## HexCer 18:1;O2/24:1;O

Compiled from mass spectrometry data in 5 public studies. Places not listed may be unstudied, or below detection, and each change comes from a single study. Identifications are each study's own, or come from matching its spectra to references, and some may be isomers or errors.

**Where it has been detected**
• brain (Mus musculus) [2 studies]
• stool (Homo sapiens) [1 study]
• hippocampus (Homo sapiens) [1 study]
• brown adipose tissue (Mus musculus) [1 study]
• ear skin (Mus musculus) [1 study]
• eye (Mus musculus) [1 study]
• feces (Mus musculus) [1 study]
• small intestine (Mus musculus) [1 study]
• liver (Mus musculus) [1 study]

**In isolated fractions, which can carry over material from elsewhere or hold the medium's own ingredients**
• skeletal muscle, mitochondria (Mus musculus) [1 study]